## Protein content of native pig vocal fold tissue (rows 1–225 of 1577)

Vocal folds were dissected from pig larynges and analysed as intact tissue by label-free LC-MS/MS. The tissue served as the untreated reference for a decellularized vocal fold matrix intended as a regenerative biomaterial. Besides the mucosa and its extracellular matrix, a dissected vocal fold includes the underlying thyroarytenoid (vocalis) skeletal muscle.

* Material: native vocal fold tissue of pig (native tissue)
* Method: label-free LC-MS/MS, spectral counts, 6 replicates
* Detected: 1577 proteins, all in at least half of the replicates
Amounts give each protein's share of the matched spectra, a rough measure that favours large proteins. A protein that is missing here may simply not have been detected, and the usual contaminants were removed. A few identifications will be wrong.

| Id | Protein name | Amount (ppm) |
| --- | --- | --- |
| MYH1 | Myosin-1 | 53000 |
| A0A8D1Y974 | Albumin | 36000 |
| ACTA1 | Actin, alpha skeletal muscle | 21000 |
| MYH7 | Myosin-7 | 20000 |
| COL6A3 | Collagen alpha-3(VI) chain | 20000 |
| A0A480SN35 | Titin | 13000 |
| NEB | Nebulin | 12000 |
| ACTN2 | Actinin alpha 2 | 11000 |
| CKM | Creatine kinase M-type | 11000 |
| TF | Serotransferrin | 9600 |
| LOC100515788 | Globin domain-containing protein | 9000 |
| ATP2A1 | Calcium-transporting ATPase | 8700 |
| ENO3 | Beta-enolase | 8600 |
| VIM | Vimentin | 8100 |
| BPIFB1 | BPI fold containing family B member 1 | 8100 |
| ATP5F1B | ATP synthase subunit beta | 8000 |
| ALDOA | Fructose-bisphosphate aldolase | 7500 |
| HUMMLC2B | HUMMLC2B | 7300 |
| A0A480MMV1 | Plectin | 6900 |
| COL14A1 | Collagen alpha-1(XIV) chain | 6700 |
| A0A8D1I2U8 | Alpha-1,4 glucan phosphorylase | 6700 |
| ATP5F1A | ATP synthase F(1) complex subunit alpha, mitochondrial | 6400 |
| PKM | Multifunctional fusion protein | 6000 |
| GAPDH | Glyceraldehyde-3-phosphate dehydrogenase | 6000 |
| A0A4X1T2Y6 | Myosin-binding protein C, slow-type | 6000 |
| HBA | Hemoglobin subunit alpha | 5900 |
| MB | Myoglobin | 5500 |
| FLNC | Filamin C | 5500 |
| OGN | Mimecan | 5400 |
| A0A4X1W4H6 | Ig-like domain-containing protein | 5400 |
| A0A480W6C8 | Collagen alpha-2(VI) chain | 5300 |
| TPM2 | Tropomyosin 2 | 5200 |
| MYH2 | Myosin-2 | 4800 |
| ACO2 | Aconitate hydratase, mitochondrial | 4600 |
| A0A8D0QDZ7 | Myosin light chain 1/3, skeletal muscle isoform | 4600 |
| A0A480K1P6 | Filamin-A isoform 1 | 4500 |
| ACTN3 | Actinin alpha 3 | 4500 |
| ANXA2 | Annexin A2 | 4500 |
| COL6A1 | Collagen alpha-1(VI) chain | 4400 |
| DES | Desmin | 4300 |
| MDH2 | Malate dehydrogenase, mitochondrial | 4200 |
| IDH2 | Isocitrate dehydrogenase [NADP], mitochondrial | 4200 |
| IGHM | Ig mu chain C region | 4000 |
| IGHA | IgA heavy chian constant region | 3900 |
| A2M | Alpha-2-macroglobulin | 3700 |
| TUBA1B | Tubulin alpha-1B chain | 3700 |
| LMNA | Prelamin-A/C | 3700 |
| A0A8D2AG97 | Triosephosphate isomerase | 3600 |
| A0A8D0WK04 | Myosin-11 | 3600 |
| MYL2 | MYL2 | 3600 |
| LUM | Lumican | 3500 |
| ACTB | Actin, cytoplasmic 1 | 3500 |
| ANXA5 | Annexin | 3500 |
| TNNT3 | Troponin T, fast skeletal muscle | 3400 |
| HSPA8 | Heat shock protein family A (Hsp70) member 8 | 3400 |
| A0A8D1M3L4 | Elongation factor 2 | 3300 |
| APOA1 | Apolipoprotein A-I | 3300 |
| KRT8 | Keratin 8 | 3300 |
| LDHA | L-lactate dehydrogenase A chain | 3200 |
| DMBT1 | Scavenger receptor cysteine-rich domain-containing protein DMBT1 | 3200 |
| CKMT2 | Creatine kinase S-type, mitochondrial | 3200 |
| A0A8D0WB45 | Keratin, type II cytoskeletal 8 | 3100 |
| MYOM2 | Myomesin 2 | 3100 |
| SRL | Sarcalumenin | 3100 |
| A0A4X1UFV5 | Endoplasmic reticulum chaperone BIP | 3000 |
| HSP90B1 | Endoplasmin | 2900 |
| COL12A1 | Collagen alpha-1(XII) chain | 2800 |
| MYOM1 | Myomesin-1 | 2800 |
| A0A480HRF3 | Decorin | 2800 |
| HSPG2 | Basement membrane-specific heparan sulfate proteoglycan core protein | 2800 |
| SLC25A4 | ADP/ATP translocase | 2800 |
| H2BC9 | Histone H2B | 2800 |
| TUBB4B | Tubulin beta 4B class IVb | 2700 |
| COL1A1 | Collagen type I alpha 1 chain | 2700 |
| ATP2A2 | Sarcoplasmic/endoplasmic reticulum calcium ATPase 2 | 2700 |
| MYH4 | Myosin-4 | 2700 |
| P62802 | Histone H4 | 2600 |
| HADHA | Trifunctional enzyme subunit alpha, mitochondrial | 2600 |
| A0A480RHT1 | Complement C3 | 2600 |
| SPTAN1 | Spectrin alpha chain, non-erythrocytic 1 | 2600 |
| GPI | Glucose-6-phosphate isomerase | 2600 |
| BPIFA1 | BPI fold-containing family A member 1 | 2500 |
| GSN | Gelsolin | 2500 |
| LOC100736765 | Myosin-6 | 2500 |
| PGK1 | Phosphoglycerate kinase 1 | 2400 |
| A0A480KC92 | Talin-1 | 2400 |
| A0A8D0N765 | Tropomyosin alpha-1 chain | 2400 |
| GC | Vitamin D-binding protein | 2400 |
| A0A8D0VI39 | Protein disulfide-isomerase | 2400 |
| CLTC | Clathrin heavy chain | 2400 |
| BPIFB5 | Long palate lung and nasal epithelium protein 5 | 2300 |
| A0A8D1IK38 | Transitional endoplasmic reticulum ATPase | 2300 |
| A0A480SL93 | Phosphoglucomutase-1 | 2300 |
| PRELP | Proline and arginine rich end leucine rich repeat protein | 2300 |
| A0A8D1SK57 | Myosin-binding protein C, fast-type | 2300 |
| ANXA6 | Annexin | 2200 |
| H2AC21 | Histone H2A | 2200 |
| MDH1 | Malate dehydrogenase, cytoplasmic | 2200 |
| A0A8D0RRW8 | Annexin | 2200 |
| FBN1 | Fibrillin-1 | 2100 |
| A0A480XDR9 | Biglycan | 2100 |
| ECHS1 | Enoyl-CoA hydratase, mitochondrial | 2100 |
| UQCRC1 | Cytochrome b-c1 complex subunit 1, mitochondrial | 2100 |
| GOT2 | Aspartate aminotransferase, mitochondrial | 2100 |
| pdi-p5 | Protein disulfide-isomerase A6 | 2000 |
| VCL | Vinculin | 2000 |
| grp-58 | Protein disulfide-isomerase | 2000 |
| A0A8D0I734 | Glycogen debranching enzyme | 2000 |
| VDAC1 | Non-selective voltage-gated ion channel VDAC1 | 2000 |
| CALR | Calreticulin | 2000 |
| F6PXR6 | Four and a half LIM domains protein 1 | 1900 |
| HSP90AA1 | Heat shock protein HSP 90-alpha | 1900 |
| GOT1 | Aspartate aminotransferase, cytoplasmic | 1900 |
| IQGAP1 | Ras GTPase-activating-like protein IQGAP1 | 1900 |
| A0A8D2C2N1 | Myosin heavy chain 13 | 1900 |
| NDUFS1 | NADH-ubiquinone oxidoreductase 75 kDa subunit, mitochondrial | 1900 |
| A0A8D1GNS4 | 60 kDa heat shock protein, mitochondrial | 1900 |
| KRT18 | Keratin 18 | 1800 |
| A0A8D1XY74 | Alpha-actinin-4 isoform 1 | 1800 |
| AK1 | Adenylate kinase isoenzyme 1 | 1800 |
| NNT | NAD(P) transhydrogenase, mitochondrial | 1800 |
| ACADVL | Very long-chain specific acyl-CoA dehydrogenase, mitochondrial | 1800 |
| OGDH | 2-oxoglutarate dehydrogenase complex component E1 | 1800 |
| MYOZ1 | Myozenin-1 | 1700 |
| A0A4X1VHX1 | LIM domain binding 3 | 1700 |
| AHNAK | AHNAK nucleoprotein | 1700 |
| YWHAZ | Tyrosine 3-monooxygenase/tryptophan 5-monooxygenase activation protein zeta | 1600 |
| EEF1A2 | Eukaryotic translation elongation factor 1 alpha 2 | 1600 |
| HRG | Histidine-rich glycoprotein | 1600 |
| A0A480R622 | phosphopyruvate hydratase | 1600 |
| MYH8 | Myosin heavy chain 8 | 1600 |
| CASQ1 | Calsequestrin | 1600 |
| PPIA | Peptidyl-prolyl cis-trans isomerase A | 1600 |
| A0A8D0YMY1 | Calcium-activated chloride channel regulator 1 | 1500 |
| A0A8D0U721 | Protein disulfide-isomerase | 1500 |
| TGM2 | Protein-glutamine gamma-glutamyltransferase 2 | 1500 |
| IGHG | IgG heavy chain | 1500 |
| PGAM2 | Phosphoglycerate mutase | 1500 |
| MYH6 | Myosin-6 | 1500 |
| HPX | Hemopexin | 1500 |
| PFMK | 6-phosphofructokinase type A | 1500 |
| A0A4X1T7W3 | Myosin light chain 3 | 1500 |
| HSPA1B | Heat shock 70 kDa protein 1B | 1500 |
| A0A8D0Z5W5 | Fibrinogen beta chain | 1500 |
| A0A8D1HBS5 | Lactotransferrin | 1500 |
| DLAT | Acetyltransferase component of pyruvate dehydrogenase complex | 1400 |
| CP | Ceruloplasmin | 1400 |
| A0A8D1N9D4 | Alpha-1-B glycoprotein | 1400 |
| A0A8D0Z0R5 | Fibrinogen alpha chain | 1400 |
| A0A8D0PL91 | MICOS complex subunit MIC60 | 1400 |
| FGG | Fibrinogen gamma chain | 1400 |
| APOBEC2 | mRNA(cytosine(6666)) deaminase | 1400 |
| CBR1 | Carbonyl reductase [NADPH] 1 | 1400 |
| LDHB | L-lactate dehydrogenase B chain | 1400 |
| LAMC1 | Laminin subunit gamma-1 | 1400 |
| A0A8D0N618 | Ig-like domain-containing protein | 1400 |
| A0A8D1EPS0 | Alpha-2-HS-glycoprotein | 1400 |
| A0A481AYC1 | Cytochrome b-c1 complex subunit 2, mitochondrial | 1300 |
| SDHA | Succinate dehydrogenase [ubiquinone] flavoprotein subunit, mitochondrial | 1300 |
| SPTBN1 | Spectrin beta chain | 1300 |
| CRK | 14-3-3 protein epsilon | 1300 |
| PPP2R1A | Serine/threonine-protein phosphatase 2A 65 kDa regulatory subunit A alpha isoform | 1300 |
| ATP5PD | ATP synthase peripheral stalk subunit d, mitochondrial | 1300 |
| UBA1 | Ubiquitin-like modifier-activating enzyme 1 | 1300 |
| KLHL41 | BBSome complex member BBS5 | 1300 |
| HADHB | Trifunctional enzyme subunit beta, mitochondrial | 1300 |
| ATP5F1C | ATP synthase subunit gamma | 1300 |
| CS | Citrate synthase, mitochondrial | 1300 |
| SLC25A12 | Solute carrier family 25 member 12 | 1300 |
| MYOM3 | Myomesin-3 | 1300 |
| ALDOC | Fructose-bisphosphate aldolase | 1300 |
| A0A480HYV8 | Fibronectin | 1200 |
| ZG16B | Zymogen granule protein 16B | 1200 |
| A0A480X877 | Transforming growth factor-beta-induced protein ig-h3 | 1200 |
| LOC396684 | Serpin domain-containing protein | 1200 |
| HSPB1 | Heat shock protein beta-1 | 1200 |
| LOC106504545 | Serpin domain-containing protein | 1200 |
| HP | Haptoglobin | 1200 |
| HADH | Hydroxyacyl-coenzyme A dehydrogenase, mitochondrial | 1200 |
| A0A8D1WJH1 | Laminin subunit beta-1 | 1200 |
| A0A480SQD8 | Inter-alpha-trypsin inhibitor heavy chain H1 | 1200 |
| CRYAB | Alpha-crystallin B chain | 1200 |
| FCGBP | Fc gamma binding protein | 1200 |
| TNNC2 | Troponin C, skeletal muscle | 1200 |
| A0A8D1MZ28 | Inter-alpha-trypsin inhibitor heavy chain 4 | 1200 |
| MYL6B | Myosin light chain 6B | 1200 |
| ACTN1 | F-actin cross-linking protein | 1200 |
| NDUFV1 | NADH dehydrogenase [ubiquinone] flavoprotein 1, mitochondrial | 1200 |
| HNRNPK | Heterogeneous nuclear ribonucleoprotein K | 1100 |
| ANKRD16 | Rab GDP dissociation inhibitor | 1100 |
| LAMB2 | Laminin subunit beta-2 | 1100 |
| APOH | Beta-2-glycoprotein 1 | 1100 |
| ADSSL1 | Adenylosuccinate synthetase isozyme 1 | 1100 |
| A0A480QL86 | Myosin-9 | 1100 |
| COL1A2 | Collagen type I alpha 2 chain | 1100 |
| ATP1A2 | Sodium/potassium-transporting ATPase subunit alpha-2 | 1100 |
| ABI3BP | Fibronectin type-III domain-containing protein | 1100 |
| TRIM72 | Tripartite motif-containing protein 72 | 1100 |
| ALDH1A1 | Aldehyde dehydrogenase 1A1 | 1100 |
| VDAC2 | Non-selective voltage-gated ion channel VDAC2 | 1100 |
| ATP5PO | ATP synthase peripheral stalk subunit OSCP, mitochondrial | 1100 |
| A0A480SLY1 | Tropomyosin alpha-3 chain isoform Tpm3.3cy | 1000 |
| UBC | Polyubiquitin-C | 1000 |
| AGR2 | Anterior gradient 2, protein disulphide isomerase family member | 1000 |
| TNNI2 | Troponin I, cardiac muscle | 1000 |
| TUBB | Tubulin beta chain | 1000 |
| TAGLN2 | Transgelin | 1000 |
| PRDX5 | Peroxiredoxin-5 | 1000 |
| MSN | Moesin | 1000 |
| IQGAP2 | IQ motif containing GTPase activating protein 2 | 1000 |
| MYOT | Myotilin | 1000 |
| CYCS | Cytochrome c | 990 |
| PDHB | Pyruvate dehydrogenase E1 component subunit beta | 990 |
| EHD2 | EH domain containing 2 | 980 |
| KRT7 | Keratin, type II cytoskeletal 7 | 980 |
| TKT | Transketolase | 980 |
| CA3 | Carbonic anhydrase 3 | 970 |
| A0A287AE88 | NADH dehydrogenase [ubiquinone] 1 alpha subcomplex subunit 9, mitochondrial | 970 |
| A0A480TAZ7 | Adenylyl cyclase-associated protein 1 isoform X1 | 970 |
| RYR1 | Ryanodine receptor 1 | 960 |
| RPN1 | Dolichyl-diphosphooligosaccharide--protein glycosyltransferase subunit 1 | 960 |
| GPD1 | Glycerol-3-phosphate dehydrogenase | 950 |
| A0A480QQC5 | Nebulin isoform X24 | 950 |
| PEBP1 | Phosphatidylethanolamine-binding protein 1 | 940 |
| RPN2 | Dolichyl-diphosphooligosaccharide--protein glycosyltransferase subunit 2 | 940 |

Skeletal muscle proteins lead the list, including myosin heavy chains 1 and 7, skeletal alpha-actin, nebulin, titin and muscle creatine kinase, which reflects the vocalis muscle within the fold. Plasma proteins such as albumin, serotransferrin and hemoglobin alpha are also prominent, so part of the signal comes from blood held in the tissue. Matrix components include collagen VI chains, collagen XIV, mimecan and lumican.